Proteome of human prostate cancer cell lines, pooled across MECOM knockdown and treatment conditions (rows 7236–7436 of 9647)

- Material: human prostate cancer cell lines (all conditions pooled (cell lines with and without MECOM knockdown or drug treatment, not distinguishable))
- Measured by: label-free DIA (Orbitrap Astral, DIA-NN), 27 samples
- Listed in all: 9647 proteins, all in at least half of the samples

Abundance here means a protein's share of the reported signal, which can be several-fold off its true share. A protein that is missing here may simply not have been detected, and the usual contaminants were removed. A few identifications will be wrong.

7236. PWWP3A – PWWP domain-containing DNA repair factor 3A [Q2TAK8] | 5.4 ppm
7237. PIBF1 – Progesterone-induced-blocking factor 1 [Q8WXW3] | 5.4 ppm
7238. ARHGAP6 – Rho GTPase-activating protein 6 [O43182] | 5.4 ppm, seen in 21 of 27
7239. C1orf159 – Uncharacterized protein C1orf159 [Q96HA4] | 5.4 ppm
7240. PEX26 – Peroxisome assembly protein 26 [Q7Z412] | 5.4 ppm
7241. METTL21A – Protein N-lysine methyltransferase METTL21A [Q8WXB1] | 5.4 ppm
7242. TADA2A – Transcriptional adapter 2-alpha [O75478] | 5.4 ppm
7243. RGL3 – Ral guanine nucleotide dissociation stimulator-like 3 [Q3MIN7] | 5.4 ppm, seen in 21 of 27
7244. BBS4 – BBSome complex member BBS4 [Q96RK4] | 5.4 ppm
7245. IFIT5 – Interferon-induced protein with tetratricopeptide repeats 5 [Q13325] | 5.4 ppm
7246. CNST – Consortin [Q6PJW8] | 5.4 ppm
7247. CCDC88A – Girdin [Q3V6T2] | 5.4 ppm
7248. TBC1D7 – TBC1 domain family member 7 [Q9P0N9] | 5.4 ppm
7249. ULK1 – Serine/threonine-protein kinase ULK1 [O75385] | 5.4 ppm
7250. ERN1 – Serine/threonine-protein kinase/endoribonuclease IRE1 [O75460] | 5.4 ppm
7251. PLEKHF1 – Pleckstrin homology domain-containing family F member 1 [Q96S99] | 5.4 ppm, seen in 26 of 27
7252. RELL1 – RELT-like protein 1 [Q8IUW5] | 5.4 ppm
7253. PPTC7 – Protein phosphatase PTC7 homolog [Q8NI37] | 5.4 ppm
7254. SH3D19 – SH3 domain-containing protein 19 [Q5HYK7] | 5.4 ppm
7255. ATXN1L – Ataxin-1-like [P0C7T5] | 5.4 ppm
7256. PLEKHA3 – Pleckstrin homology domain-containing family A member 3 [Q9HB20] | 5.4 ppm
7257. CENPN – Centromere protein N [Q96H22] | 5.4 ppm
7258. TMPRSS13 – Transmembrane protease serine 13 [Q9BYE2] | 5.4 ppm, seen in 20 of 27
7259. NFATC3 – Nuclear factor of activated T-cells, cytoplasmic 3 [Q12968] | 5.3 ppm
7260. OXLD1 – Oxidoreductase-like domain-containing protein 1 [Q5BKU9] | 5.3 ppm
7261. LARGE2 – Xylosyl- and glucuronyltransferase LARGE2 [Q8N3Y3] | 5.3 ppm
7262. TRPM7 – Transient receptor potential cation channel subfamily M member 7 [Q96QT4] | 5.3 ppm
7263. GID4 – Glucose-induced degradation protein 4 homolog [Q8IVV7] | 5.3 ppm
7264. PRDM15 – PR domain zinc finger protein 15 [P57071] | 5.3 ppm
7265. FAM210B – Protein FAM210B, mitochondrial [Q96KR6] | 5.3 ppm
7266. WDR35 – WD repeat-containing protein 35 [Q9P2L0] | 5.3 ppm
7267. JOSD1 – Josephin-1 [Q15040] | 5.3 ppm
7268. NFKBIL1 – NF-kappa-B inhibitor-like protein 1 [Q9UBC1] | 5.3 ppm
7269. DIS3L – DIS3-like exonuclease 1 [Q8TF46] | 5.3 ppm
7270. NR3C1 – Glucocorticoid receptor [P04150] | 5.3 ppm
7271. OBI1 – ORC ubiquitin ligase 1 [Q5W0B1] | 5.3 ppm
7272. MBTD1 – MBT domain-containing protein 1 [Q05BQ5] | 5.3 ppm
7273. SYNJ2 – Synaptojanin-2 [O15056] | 5.3 ppm, seen in 21 of 27
7274. KLHL12 – Kelch-like protein 12 [Q53G59] | 5.3 ppm
7275. ARSB – Arylsulfatase B [P15848] | 5.3 ppm
7276. NBEAL1 – Neurobeachin-like protein 1 [Q6ZS30] | 5.3 ppm
7277. MAN1A1 – Mannosyl-oligosaccharide 1,2-alpha-mannosidase IA [P33908] | 5.3 ppm
7278. MTRF1L – Peptide chain release factor 1-like, mitochondrial [Q9UGC7] | 5.3 ppm
7279. ABITRAM – Protein Abitram [Q9NX38] | 5.3 ppm
7280. AMIGO2 – Amphoterin-induced protein 2 [Q86SJ2] | 5.3 ppm, seen in 20 of 27
7281. RNF149 – E3 ubiquitin-protein ligase RNF149 [Q8NC42] | 5.3 ppm
7282. ZNF524 – Zinc finger protein 524 [Q96C55] | 5.3 ppm
7283. DNAAF2 – Protein kintoun [Q9NVR5] | 5.3 ppm
7284. ENOX1 – Ecto-NOX disulfide-thiol exchanger 1 [Q8TC92] | 5.3 ppm
7285. SLC35B1 – Solute carrier family 35 member B1 [P78383] | 5.3 ppm
7286. TEX2 – Testis-expressed protein 2 [Q8IWB9] | 5.3 ppm
7287. SNAPC5 – snRNA-activating protein complex subunit 5 [O75971] | 5.3 ppm
7288. ADGRE5 – Adhesion G protein-coupled receptor E5 [P48960] | 5.3 ppm
7289. NFATC2 – Nuclear factor of activated T-cells, cytoplasmic 2 [Q13469] | 5.3 ppm, seen in 23 of 27
7290. SNX14 – Sorting nexin-14 [Q9Y5W7] | 5.3 ppm
7291. ZNF292 – Zinc finger protein 292 [O60281] | 5.3 ppm
7292. FAM204A – Protein FAM204A [Q9H8W3] | 5.3 ppm
7293. KLF4 – Krueppel-like factor 4 [O43474] | 5.3 ppm
7294. NDEL1 – Nuclear distribution protein nudE-like 1 [Q9GZM8] | 5.3 ppm
7295. ZNF8 – Zinc finger protein 8 [P17098] | 5.2 ppm
7296. ZBTB2 – Zinc finger and BTB domain-containing protein 2 [Q8N680] | 5.2 ppm
7297. FUT11 – GDP-fucose protein O-fucosyltransferase 4 [Q495W5] | 5.2 ppm, seen in 25 of 27
7298. RUFY3 – Protein RUFY3 [Q7L099] | 5.2 ppm
7299. RCSD1 – CapZ-interacting protein [Q6JBY9] | 5.2 ppm, seen in 20 of 27
7300. SOWAHC – Ankyrin repeat domain-containing protein SOWAHC [Q53LP3] | 5.2 ppm
7301. GIGYF1 – GRB10-interacting GYF protein 1 [O75420] | 5.2 ppm
7302. PPP1R12B – Protein phosphatase 1 regulatory subunit 12B [O60237] | 5.2 ppm
7303. OTUB2 – Ubiquitin thioesterase OTUB2 [Q96DC9] | 5.2 ppm
7304. STMN3 – Stathmin-3 [Q9NZ72] | 5.2 ppm, seen in 22 of 27
7305. SSBP2 – Single-stranded DNA-binding protein 2 [P81877] | 5.2 ppm
7306. MED28 – Mediator of RNA polymerase II transcription subunit 28 [Q9H204] | 5.2 ppm, seen in 26 of 27
7307. NHEJ1 – Non-homologous end-joining factor 1 [Q9H9Q4] | 5.2 ppm
7308. SLAIN1 – SLAIN motif-containing protein 1 [Q8ND83] | 5.2 ppm
7309. PPM1E – Protein phosphatase 1E [Q8WY54] | 5.2 ppm, seen in 20 of 27
7310. BTG1 – Protein BTG1 [P62324] | 5.2 ppm
7311. ZKSCAN4 – Zinc finger protein with KRAB and SCAN domains 4 [Q969J2] | 5.2 ppm
7312. ATG4A – Cysteine protease ATG4A [Q8WYN0] | 5.2 ppm
7313. ENTPD6 – Ectonucleoside triphosphate diphosphohydrolase 6 [O75354] | 5.2 ppm
7314. LIPG – Endothelial lipase [Q9Y5X9] | 5.2 ppm, seen in 22 of 27
7315. ALKBH8 – tRNA (carboxymethyluridine(34)-5-O)-methyltransferase ALKBH8 [Q96BT7] | 5.2 ppm
7316. STYX – Serine/threonine/tyrosine-interacting protein [Q8WUJ0] | 5.2 ppm
7317. NHLRC3 – NHL repeat-containing protein 3 [Q5JS37] | 5.2 ppm
7318. FBXO21 – F-box only protein 21 [O94952] | 5.2 ppm
7319. ROBO1 – Roundabout homolog 1 [Q9Y6N7] | 5.2 ppm
7320. CREB3L4 – Cyclic AMP-responsive element-binding protein 3-like protein 4 [Q8TEY5] | 5.2 ppm
7321. FHL1 – Four and a half LIM domains protein 1 [Q13642] | 5.2 ppm
7322. OGFRL1 – Opioid growth factor receptor-like protein 1 [Q5TC84] | 5.2 ppm
7323. ATRIP – ATR-interacting protein [Q8WXE1] | 5.2 ppm
7324. CDIN1 – CDAN1-interacting nuclease 1 [Q9Y2V0] | 5.2 ppm
7325. PEX2 – Peroxisome biogenesis factor 2 [P28328] | 5.2 ppm
7326. SLC15A4 – Solute carrier family 15 member 4 [Q8N697] | 5.2 ppm
7327. COA4 – Cytochrome c oxidase assembly factor 4 homolog, mitochondrial [Q9NYJ1] | 5.2 ppm
7328. DNMT3B – DNA (cytosine-5)-methyltransferase 3B [Q9UBC3] | 5.2 ppm
7329. ZNF22 – Zinc finger protein 22 [P17026] | 5.2 ppm, seen in 20 of 27
7330. CEP57 – Centrosomal protein of 57 kDa [Q86XR8] | 5.1 ppm
7331. GSDME – Gasdermin-E [O60443] | 5.1 ppm, seen in 20 of 27
7332. ZBTB40 – Zinc finger and BTB domain-containing protein 40 [Q9NUA8] | 5.1 ppm
7333. FAM83G – Protein FAM83G [A6ND36] | 5.1 ppm, seen in 24 of 27
7334. ACOT11 – Acyl-coenzyme A thioesterase 11 [Q8WXI4] | 5.1 ppm, seen in 25 of 27
7335. FAM118A – Protein FAM118A [Q9NWS6] | 5.1 ppm
7336. SLC12A8 – Solute carrier family 12 member 8 [A0AV02] | 5.1 ppm
7337. CAMK2B – Calcium/calmodulin-dependent protein kinase type II subunit beta [Q13554] | 5.1 ppm, seen in 21 of 27
7338. SESN1 – Sestrin-1 [Q9Y6P5] | 5.1 ppm
7339. E2F6 – Transcription factor E2F6 [O75461] | 5.1 ppm
7340. ABHD3 – Phospholipase ABHD3 [Q8WU67] | 5.1 ppm
7341. KAT6B – Histone acetyltransferase KAT6B [Q8WYB5] | 5.1 ppm
7342. ANTXR1 – Anthrax toxin receptor 1 [Q9H6X2] | 5.1 ppm
7343. PCNX3 – Pecanex-like protein 3 [Q9H6A9] | 5.1 ppm
7344. ZNF816 – Zinc finger protein 816 [Q0VGE8] | 5.1 ppm, seen in 26 of 27
7345. VCPKMT – Protein N-lysine methyltransferase METTL21D [Q9H867] | 5.1 ppm
7346. ZXDC – Zinc finger protein ZXDC [Q2QGD7] | 5.1 ppm
7347. BDP1 – Transcription factor TFIIIB component B'' homolog [A6H8Y1] | 5.1 ppm
7348. SYNE3 – Nesprin-3 [Q6ZMZ3] | 5.1 ppm, seen in 26 of 27
7349. KIF13A – Kinesin-like protein KIF13A [Q9H1H9] | 5.1 ppm
7350. PRXL2C – Peroxiredoxin-like 2C [Q7RTV5] | 5.1 ppm
7351. NTAN1 – Protein N-terminal asparagine amidohydrolase [Q96AB6] | 5.1 ppm
7352. SARAF – Store-operated calcium entry-associated regulatory factor [Q96BY9] | 5.1 ppm
7353. SFT2D2 – Vesicle transport protein SFT2B [O95562] | 5.1 ppm
7354. JUN – Transcription factor Jun [P05412] | 5.1 ppm
7355. TYK2 – Non-receptor tyrosine-protein kinase TYK2 [P29597] | 5.1 ppm
7356. SP2 – Transcription factor Sp2 [Q02086] | 5.1 ppm
7357. CACNA2D2 – Voltage-dependent calcium channel subunit alpha-2/delta-2 [Q9NY47] | 5.1 ppm
7358. TGFBR1 – TGF-beta receptor type-1 [P36897] | 5.1 ppm
7359. FOXJ2 – Forkhead box protein J2 [Q9P0K8] | 5.1 ppm
7360. FASTK – Fas-activated serine/threonine kinase [Q14296] | 5.1 ppm
7361. SLC1A3 – Excitatory amino acid transporter 1 [P43003] | 5.1 ppm
7362. HENMT1 – Small RNA 2'-O-methyltransferase [Q5T8I9] | 5.1 ppm
7363. RCAN1 – Calcipressin-1 [P53805] | 5.1 ppm
7364. COX11 – Cytochrome c oxidase assembly protein COX11, mitochondrial [Q9Y6N1] | 5.1 ppm
7365. RFX7 – DNA-binding protein RFX7 [Q2KHR2] | 5.1 ppm
7366. ZNF507 – Zinc finger protein 507 [Q8TCN5] | 5.1 ppm
7367. ZNF483 – Zinc finger protein 483 [Q8TF39] | 5.1 ppm
7368. DEAF1 – Deformed epidermal autoregulatory factor 1 homolog [O75398] | 5.1 ppm
7369. TC2N – Tandem C2 domains nuclear protein [Q8N9U0] | 5.1 ppm
7370. L3MBTL3 – Lethal(3)malignant brain tumor-like protein 3 [Q96JM7] | 5.1 ppm
7371. ANKRD11 – Ankyrin repeat domain-containing protein 11 [Q6UB99] | 5.1 ppm
7372. USP9Y – Ubiquitin carboxyl-terminal hydrolase 9Y [O00507] | 5.1 ppm
7373. CDKN2C – Cyclin-dependent kinase 4 inhibitor C [P42773] | 5.1 ppm
7374. ALG14 – UDP-N-acetylglucosamine transferase subunit ALG14 [Q96F25] | 5.1 ppm
7375. MOCS1 – Molybdenum cofactor biosynthesis protein 1 [Q9NZB8] | 5.1 ppm
7376. PPM1D – Protein phosphatase 1D [O15297] | 5.1 ppm
7377. GUCY1B1 – Guanylate cyclase soluble subunit beta-1 [Q02153] | 5 ppm, seen in 22 of 27
7378. KITLG – Kit ligand [P21583] | 5 ppm, seen in 19 of 27
7379. ITPR1 – Inositol 1,4,5-trisphosphate-gated calcium channel ITPR1 [Q14643] | 5 ppm, seen in 25 of 27
7380. ROGDI – Protein rogdi homolog [Q9GZN7] | 5 ppm
7381. MAN2C1 – Alpha-mannosidase 2C1 [Q9NTJ4] | 5 ppm
7382. NAB1 – NGFI-A-binding protein 1 [Q13506] | 5 ppm, seen in 25 of 27
7383. UQCC3 – Ubiquinol-cytochrome-c reductase complex assembly factor 3 [Q6UW78] | 5 ppm
7384. ALG3 – Dol-P-Man:Man(5)GlcNAc(2)-PP-Dol alpha-1,3-mannosyltransferase [Q92685] | 5 ppm
7385. ZNF100 – Zinc finger protein 100 [Q8IYN0] | 5 ppm
7386. RB1CC1 – RB1-inducible coiled-coil protein 1 [Q8TDY2] | 5 ppm
7387. PEX11G – Peroxisomal membrane protein 11C [Q96HA9] | 5 ppm, seen in 21 of 27
7388. SMDT1 – Essential MCU regulator, mitochondrial [Q9H4I9] | 5 ppm
7389. CASP8AP2 – CASP8-associated protein 2 [Q9UKL3] | 5 ppm
7390. CACUL1 – CDK2-associated and cullin domain-containing protein 1 [Q86Y37] | 5 ppm
7391. PCDHGA7 – Protocadherin gamma-A7 [Q9Y5G6] | 5 ppm, seen in 24 of 27
7392. PARP9 – Protein mono-ADP-ribosyltransferase PARP9 [Q8IXQ6] | 5 ppm, seen in 20 of 27
7393. REV3L – DNA polymerase zeta catalytic subunit [O60673] | 5 ppm
7394. HDAC5 – Histone deacetylase 5 [Q9UQL6] | 5 ppm
7395. OXNAD1 – Oxidoreductase NAD-binding domain-containing protein 1 [Q96HP4] | 5 ppm
7396. WDR24 – GATOR2 complex protein WDR24 [Q96S15] | 5 ppm
7397. ETNK2 – Ethanolamine kinase 2 [Q9NVF9] | 5 ppm, seen in 17 of 27
7398. DOLK – Dolichol kinase [Q9UPQ8] | 5 ppm
7399. PIGC – Phosphatidylinositol N-acetylglucosaminyltransferase subunit C [Q92535] | 5 ppm, seen in 21 of 27
7400. SNAP91 – Clathrin coat assembly protein AP180 [O60641] | 5 ppm, seen in 19 of 27
7401. RNASEL – 2-5A-dependent ribonuclease [Q05823] | 5 ppm
7402. IDUA – Alpha-L-iduronidase [P35475] | 5 ppm
7403. HOXC9 – Homeobox protein Hox-C9 [P31274] | 5 ppm
7404. DENND4B – DENN domain-containing protein 4B [O75064] | 5 ppm
7405. ADAT1 – tRNA-specific adenosine deaminase 1 [Q9BUB4] | 5 ppm
7406. C2orf76 – UPF0538 protein C2orf76 [Q3KRA6] | 5 ppm
7407. USP32 – Ubiquitin carboxyl-terminal hydrolase 32 [Q8NFA0] | 5 ppm
7408. ABHD17A – Alpha/beta hydrolase domain-containing protein 17A [Q96GS6] | 5 ppm, seen in 22 of 27
7409. MFGE8 – Lactadherin [Q08431] | 5 ppm
7410. CBLN2 – Cerebellin-2 [Q8IUK8] | 5 ppm, seen in 18 of 27
7411. PDE8A – High affinity cAMP-specific and IBMX-insensitive 3',5'-cyclic phosphodiesterase 8A [O60658] | 5 ppm
7412. MLX – Max-like protein X [Q9UH92] | 5 ppm
7413. FEZ2 – Fasciculation and elongation protein zeta-2 [Q9UHY8] | 5 ppm
7414. MAGEA6 – Melanoma-associated antigen 6 [P43360] | 5 ppm
7415. RASSF5 – Ras association domain-containing protein 5 [Q8WWW0] | 5 ppm
7416. TSC1 – Hamartin [Q92574] | 5 ppm
7417. PGM5 – Phosphoglucomutase-like protein 5 [Q15124] | 5 ppm, seen in 23 of 27
7418. TSR3 – 18S rRNA aminocarboxypropyltransferase [Q9UJK0] | 5 ppm
7419. AHR – Aryl hydrocarbon receptor [P35869] | 4.9 ppm
7420. CAPN15 – Calpain-15 [O75808] | 4.9 ppm
7421. ZFHX3 – Zinc finger homeobox protein 3 [Q15911] | 4.9 ppm
7422. PKN3 – Serine/threonine-protein kinase N3 [Q6P5Z2] | 4.9 ppm
7423. JMJD7 – Bifunctional peptidase and (3S)-lysyl hydroxylase JMJD7 [P0C870] | 4.9 ppm
7424. CDYL2 – Chromodomain Y-like protein 2 [Q8N8U2] | 4.9 ppm
7425. SEMA4B – Semaphorin-4B [Q9NPR2] | 4.9 ppm
7426. ATXN1 – Ataxin-1 [P54253] | 4.9 ppm
7427. TTF1 – Transcription termination factor 1 [Q15361] | 4.9 ppm
7428. ZBTB42 – Zinc finger and BTB domain-containing protein 42 [B2RXF5] | 4.9 ppm, seen in 26 of 27
7429. AP4E1 – AP-4 complex subunit epsilon-1 [Q9UPM8] | 4.9 ppm
7430. P2RX4 – P2X purinoceptor 4 [Q99571] | 4.9 ppm
7431. PTPRQ – Phosphatidylinositol phosphatase PTPRQ [Q9UMZ3] | 4.9 ppm, seen in 26 of 27
7432. MGAT4B – Alpha-1,3-mannosyl-glycoprotein 4-beta-N-acetylglucosaminyltransferase B [Q9UQ53] | 4.9 ppm
7433. SLC39A3 – Zinc transporter ZIP3 [Q9BRY0] | 4.9 ppm
7434. RALGPS1 – Ras-specific guanine nucleotide-releasing factor RalGPS1 [Q5JS13] | 4.9 ppm, seen in 22 of 27
7435. CDC42EP3 – Cdc42 effector protein 3 [Q9UKI2] | 4.9 ppm
7436. BCL2L11 – Bcl-2-like protein 11 [O43521] | 4.9 ppm, seen in 25 of 27